Title: Proteome of wild-type Yersinia entomophaga cells grown at 25 °C (rows 1–356 of 2141)

Yersinia entomophaga is an insect pathogen that makes a large tripartite Tc toxin (YenTc), produced at moderate temperatures such as 25 °C. Wild-type strain MH96 was grown in LB broth at 25 °C into stationary phase, and whole-cell lysates were digested and analysed by label-free data-independent acquisition mass spectrometry.

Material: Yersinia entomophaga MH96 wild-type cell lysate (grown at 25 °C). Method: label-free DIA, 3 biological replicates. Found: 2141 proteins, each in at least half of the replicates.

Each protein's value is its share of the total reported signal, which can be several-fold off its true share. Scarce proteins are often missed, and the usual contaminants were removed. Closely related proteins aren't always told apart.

1. PL78_05495  4.6%
2. PL78_03745  2.3%
3. PL78_18785  2.3%
4. PL78_03740  2.3%
5. PL78_05310  2.1%
6. ompA  2%
7. PL78_03755  1.9%
8. PL78_03750  1.8%
9. rpsP  1.8%
10. tuB – Elongation factor Tu  1.5%
11. PL78_04700  1.2%
12. acpP  1.1%
13. rplP  1.1%
14. groES  1%
15. ompX  0.92%
16. dnaK  0.88%
17. groEL  0.8%
18. rplO  0.72%
19. rplJ  0.69%
20. PL78_17005  0.69%
21. rplF  0.64%
22. rplX  0.63%
23. rpsD  0.61%
24. PL78_02730  0.58%
25. PL78_06440  0.55%
26. rplC  0.55%
27. rplE  0.55%
28. PL78_11910  0.53%
29. PL78_18925  0.52%
30. rpsI  0.5%
31. PL78_05910  0.49%
32. rpsA  0.46%
33. ibpB  0.46%
34. rpsE  0.45%
35. rplI  0.45%
36. aspA  0.45%
37. PL78_04920  0.44%
38. rpsB  0.43%
39. fusA  0.41%
40. rpsO  0.4%
41. PL78_03760  0.4%
42. rpsQ  0.39%
43. rpsG  0.39%
44. rpsM  0.39%
45. rplQ  0.39%
46. rplA  0.39%
47. atpA  0.38%
48. rplD  0.37%
49. tsf  0.37%
50. rplT  0.36%
51. ibpA  0.36%
52. rpmD  0.35%
53. PL78_17740  0.35%
54. rpsF  0.35%
55. PL78_03290  0.32%
56. rpsC  0.32%
57. rpsT  0.32%
58. atpD  0.32%
59. mdh  0.31%
60. hdeB  0.31%
61. rpsR  0.31%
62. rpmB  0.3%
63. PL78_05815  0.3%
64. eno  0.29%
65. pal  0.29%
66. rplM  0.29%
67. rplB  0.28%
68. rplV  0.28%
69. rplN  0.28%
70. rpsJ  0.26%
71. rplL  0.26%
72. tal  0.26%
73. PL78_01065  0.26%
74. PL78_16835  0.26%
75. PL78_14115  0.25%
76. htpG  0.25%
77. rplK  0.25%
78. PL78_05195  0.24%
79. PL78_00695  0.24%
80. rplY  0.24%
81. rpoA  0.24%
82. frr  0.24%
83. rpsL  0.23%
84. pgk  0.23%
85. tig  0.23%
86. PL78_13540  0.22%
87. clpB  0.22%
88. rpsH  0.21%
89. tuf  0.21%
90. PL78_16020  0.21%
91. sucD  0.21%
92. rplU  0.2%
93. aceE  0.2%
94. lpp  0.2%
95. dksA  0.2%
96. PL78_09880  0.19%
97. rplS  0.19%
98. dps  0.19%
99. PL78_03765  0.19%
100. PL78_02590  0.18%
101. PL78_11390  0.18%
102. PL78_07100  0.18%
103. PL78_05960  0.18%
104. PL78_09345  0.18%
105. gltA  0.17%
106. rpsS  0.17%
107. ansB  0.17%
108. ppnP  0.17%
109. PL78_02550  0.17%
110. rpsK  0.17%
111. PL78_06805  0.16%
112. ihfA  0.16%
113. grcA  0.16%
114. PL78_11880  0.16%
115. PL78_04810  0.16%
116. PL78_14135  0.16%
117. PL78_16425  0.16%
118. sdhA  0.15%
119. pckA  0.15%
120. PL78_12795  0.15%
121. rpoB – DNA-directed RNA polymerase subunit beta  0.15%
122. hslU  0.15%
123. fabZ  0.15%
124. PL78_14785  0.15%
125. yajC  0.14%
126. pepB  0.14%
127. PL78_10915  0.14%
128. PL78_09365  0.14%
129. PL78_17385  0.14%
130. adk  0.14%
131. pnp  0.14%
132. PL78_05010  0.14%
133. rpoC  0.14%
134. tpiA  0.14%
135. pfkA  0.14%
136. pgi  0.14%
137. sucC  0.14%
138. PL78_01460  0.13%
139. PL78_04925  0.13%
140. PL78_08245  0.13%
141. rpsU  0.13%
142. PL78_17910  0.13%
143. deoD  0.13%
144. PL78_10375  0.13%
145. atpG  0.13%
146. PL78_15885  0.13%
147. PL78_08605  0.13%
148. arnA  0.13%
149. PL78_09440  0.12%
150. PL78_08240  0.12%
151. gpmA  0.12%
152. PL78_05730  0.12%
153. serS  0.12%
154. PL78_10765  0.12%
155. tpx  0.12%
156. ppa  0.11%
157. rpmF  0.11%
158. PL78_17510  0.11%
159. infB  0.11%
160. PL78_16605  0.11%
161. PL78_01455  0.11%
162. PL78_00465  0.11%
163. bamA  0.11%
164. PL78_02225  0.11%
165. aceF  0.11%
166. prs  0.11%
167. lon  0.11%
168. greA  0.11%
169. PL78_12235  0.1%
170. PL78_18930  0.1%
171. PL78_16025  0.1%
172. sspA  0.099%
173. PL78_16035  0.098%
174. PL78_05785  0.098%
175. ackA  0.097%
176. PL78_10575  0.096%
177. nusG  0.096%
178. trxA  0.096%
179. PL78_10565  0.096%
180. glnA  0.094%
181. yen6 – Yen6  0.094%
182. PL78_11345  0.094%
183. metK  0.094%
184. PL78_11895  0.094%
185. bipA  0.094%
186. PL78_00685  0.093%
187. PL78_03770  0.093%
188. infA  0.092%
189. secD  0.092%
190. PL78_17515  0.09%
191. PL78_00855  0.09%
192. PL78_04480  0.089%
193. rnr  0.089%
194. eco  0.088%
195. PL78_00590  0.088%
196. glyS  0.088%
197. asnS  0.088%
198. PL78_10455  0.088%
199. PL78_16930  0.087%
200. PL78_03255  0.085%
201. PL78_10215  0.085%
202. rplR  0.084%
203. surA  0.084%
204. PL78_01480  0.084%
205. dnaJ – Chaperone protein DnaJ  0.084%
206. pheT  0.083%
207. fabG  0.083%
208. PL78_15635  0.082%
209. sdhB  0.082%
210. ribH  0.082%
211. rpmH  0.081%
212. PL78_06605  0.081%
213. PL78_02370  0.081%
214. rpiA  0.081%
215. PL78_00435  0.081%
216. PL78_09130  0.08%
217. hflB  0.08%
218. PL78_03120  0.08%
219. PL78_10855  0.078%
220. PL78_11485  0.078%
221. PL78_10570  0.078%
222. PL78_17355  0.077%
223. PL78_00585  0.077%
224. ndk  0.077%
225. hslV  0.076%
226. rpsN  0.076%
227. bamB  0.074%
228. PL78_16620  0.073%
229. rpmG  0.073%
230. rpmA  0.073%
231. glyA  0.072%
232. arcA  0.072%
233. PL78_05245  0.072%
234. PL78_04800  0.071%
235. minE  0.07%
236. PL78_12790  0.07%
237. PL78_00760  0.069%
238. PL78_18555  0.069%
239. pepN  0.069%
240. PL78_17140  0.069%
241. PL78_15365  0.069%
242. bamC  0.068%
243. ftsZ  0.068%
244. ispG  0.068%
245. valS  0.068%
246. grpE  0.068%
247. PL78_04135  0.067%
248. PL78_05465  0.067%
249. PL78_04730  0.067%
250. gmd  0.067%
251. PL78_18605  0.067%
252. PL78_17775  0.067%
253. PL78_03065  0.067%
254. PL78_12335  0.066%
255. lysS  0.066%
256. PL78_00015  0.066%
257. PL78_05805  0.066%
258. hfq  0.065%
259. dapD  0.065%
260. frdC  0.065%
261. PL78_17375  0.064%
262. bamD  0.064%
263. gltX  0.064%
264. tdh  0.063%
265. PL78_02440  0.063%
266. PL78_08515  0.063%
267. PL78_18615  0.063%
268. gcvT  0.063%
269. PL78_05755  0.063%
270. PL78_08670  0.063%
271. putA  0.063%
272. PL78_17860  0.062%
273. PL78_05415  0.062%
274. PL78_17360  0.062%
275. PL78_04550  0.062%
276. metQ  0.062%
277. aspS  0.061%
278. pntA  0.06%
279. PL78_11400  0.06%
280. PL78_06445  0.06%
281. glpD  0.059%
282. gcvP  0.059%
283. PL78_00705  0.059%
284. csrA  0.059%
285. PL78_07625  0.059%
286. PL78_00470  0.058%
287. wecA  0.058%
288. clpX  0.057%
289. PL78_06020  0.057%
290. PL78_07940  0.057%
291. hslO  0.057%
292. yidC  0.056%
293. PL78_09140  0.056%
294. gcvH  0.056%
295. mreB  0.055%
296. gyrB  0.055%
297. ushA  0.055%
298. PL78_02110  0.055%
299. fur  0.055%
300. PL78_18125  0.055%
301. nuoC  0.054%
302. alaS  0.054%
303. PL78_12895  0.054%
304. PL78_05575  0.054%
305. atpH  0.054%
306. PL78_14320  0.053%
307. PL78_04825  0.053%
308. upp  0.053%
309. thrS  0.053%
310. nqrA  0.053%
311. PL78_02725  0.053%
312. PL78_15940  0.053%
313. PL78_15020  0.053%
314. clpP  0.053%
315. nusA  0.053%
316. PL78_11730  0.053%
317. rlmL  0.053%
318. glnS  0.052%
319. PL78_00910  0.052%
320. PL78_16030  0.052%
321. htpX  0.051%
322. dut  0.051%
323. fabA  0.051%
324. PL78_02445  0.051%
325. ihfB  0.051%
326. gpt  0.051%
327. deoC  0.051%
328. PL78_01155  0.051%
329. PL78_10760  0.051%
330. PL78_13295  0.05%
331. lptE  0.05%
332. purA  0.05%
333. PL78_16985  0.05%
334. PL78_13670  0.05%
335. glpQ  0.05%
336. deoB  0.049%
337. glnH  0.049%
338. cpdB  0.049%
339. pheS  0.049%
340. PL78_16285  0.049%
341. kbl  0.049%
342. accA  0.049%
343. fadB  0.048%
344. PL78_10450  0.048%
345. ileS  0.047%
346. atpC  0.047%
347. gyrA  0.047%
348. guaB  0.046%
349. PL78_04690  0.046%
350. luxS  0.046%
351. PL78_08145  0.046%
352. PL78_04525  0.046%
353. glmM  0.046%
354. fbp  0.045%
355. PL78_01105  0.045%
356. PL78_15925  0.045%

The most abundant proteins include elongation factor Tu, many ribosomal proteins, the outer membrane proteins OmpA and OmpX, acyl carrier protein and the chaperones GroES, GroEL and DnaK, as expected for a bacterial lysate. The small heat shock proteins IbpA and IbpB also rank high. Many entries carry only genome locus tags because the reference proteome for this species is sparsely annotated.